# A0A5F4DCY9, Ig-like domain-containing protein, Canis lupus

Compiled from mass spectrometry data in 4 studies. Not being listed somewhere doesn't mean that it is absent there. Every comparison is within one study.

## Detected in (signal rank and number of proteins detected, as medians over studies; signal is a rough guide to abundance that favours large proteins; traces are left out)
• cerebrospinal fluid [no. 160 of 1000 (1 study)]
• mammary tumor [no. 640 of 2000 (1 study)]

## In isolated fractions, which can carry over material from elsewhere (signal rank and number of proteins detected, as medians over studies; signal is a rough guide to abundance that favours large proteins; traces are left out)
• blood serum, depleted of abundant proteins [no. 81 of 370 (1 study)]
• cerebrospinal fluid, depleted of abundant proteins [no. 150 of 1100 (1 study)]
• cecum, mucus [no. 360 of 2700 (1 study)]
• cerebrospinal fluid, SEC fraction 4 [no. 240 of 1100 (1 study)]
• proximal colon, mucus [no. 400 of 3200 (1 study)]
• distal colon, mucus [no. 520 of 3600 (1 study)]
• cerebrospinal fluid, SEC fraction 5 [no. 300 of 1200 (1 study)]
• jejunum, mucus [no. 880 of 3500 (1 study)]

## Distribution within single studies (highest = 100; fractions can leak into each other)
• fractions of cerebrospinal fluid: depleted of abundant proteins 100, whole 78, SEC fraction 4 25, SEC fraction 5 13, down to extracellular vesicles 13

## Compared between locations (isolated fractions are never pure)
• pooled cerebrospinal fluid from dogs | SEC fraction 3 (EV-enriched) vs intact CSF | 4.6-fold lower (n=3)
• pooled cerebrospinal fluid from dogs | SEC fraction 3 vs SEC fraction 4 | 3.1-fold lower (n=3)